# DG O-38:6

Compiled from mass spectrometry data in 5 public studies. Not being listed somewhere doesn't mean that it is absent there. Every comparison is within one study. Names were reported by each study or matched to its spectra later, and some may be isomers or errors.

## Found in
• MIA PaCa-2 cells (Homo sapiens) [1 study]
• epididymal adipose tissue (Mus musculus) [1 study]
• cerebral cortex (Mus musculus) [1 study]
• liver (Mus musculus) [1 study]
• skeletal muscle (Mus musculus) [1 study]
• heart (Mus musculus) [1 study]

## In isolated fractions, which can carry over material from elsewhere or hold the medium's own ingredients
• frontal cortex, extracellular vesicles (Homo sapiens) [1 study]

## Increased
• CHCHD10 S55L mutant vs wild type, both on control diet — heart of 75-day-old mice — 2.3× (n=8)
• aged (112 weeks) vs young (8 weeks) — liver of male C57BL/6J mice — 1.8× (n=5)